# rocA (1-pyrroline-5-carboxylate dehydrogenase), Bacillus subtilis

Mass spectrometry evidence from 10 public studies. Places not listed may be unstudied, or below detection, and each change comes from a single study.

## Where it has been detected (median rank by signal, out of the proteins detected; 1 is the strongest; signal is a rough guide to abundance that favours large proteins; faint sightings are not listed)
  spores: #280 of 1300 (1 study)
  spores and germinating cells: #400 of 1500 (1 study)
  cultured cells: #570 of 1700 (6 studies, 260 to 1100)
  pellicle biofilm: #860 of 2500 (1 study)

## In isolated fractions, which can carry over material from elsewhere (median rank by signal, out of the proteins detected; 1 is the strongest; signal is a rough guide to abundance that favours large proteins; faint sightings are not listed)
  cultured cells, cytosol: #18 of 800 (1 study)

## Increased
  Bacillus subtilis 168 cells grown in LB | transition phase vs late exponential phase, wild type | 9.4× (n=4)
  Bacillus subtilis 168 cells grown in LB | transition phase vs late exponential phase, ymcA deletion | 8.1× (n=4)
  Bacillus subtilis 168 cells grown in LB | transition phase vs late exponential phase, (p)ppGpp0 mutant | 3× (n=4)
  Bacillus subtilis 168 cells grown in LB | transition phase vs late exponential phase, (p)ppGpp0 ymcA double mutant | 1.8× (n=4)

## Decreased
  Bacillus subtilis PY79 wild-type cells | 3% ethanol (60 min) vs untreated | 1.7× (n=3)
  Bacillus subtilis cultures grown in LB medium at 37 °C | 15 min at 54 °C vs before heat shock, ymcA deletion | 2.2× (n=3)
  Bacillus subtilis cultures grown in LB medium at 37 °C | 30 min at 54 °C vs before heat shock, ymcA deletion | 3.6× (n=3)
  Bacillus subtilis cultures grown in LB medium at 37 °C | 60 min at 54 °C vs before heat shock, ymcA deletion | 5.5× (n=3)
  Bacillus subtilis cultures grown in LB medium at 37 °C | ymcA deletion vs wild type, 60 min after shift to 54 °C | 2.4× (n=3)
  Bacillus subtilis 168 cells grown in LB | ymcA deletion vs wild type, late exponential phase | 2.2× (n=4)
  Bacillus subtilis 168 cells grown in LB | ymcA deletion vs (p)ppGpp0 parent, late exponential phase | 2.7× (n=4)
  pellicle biofilm of Bacillus subtilis NCIB 3610 | 20 h vs 8 h of biofilm growth | 1.9× (n=3)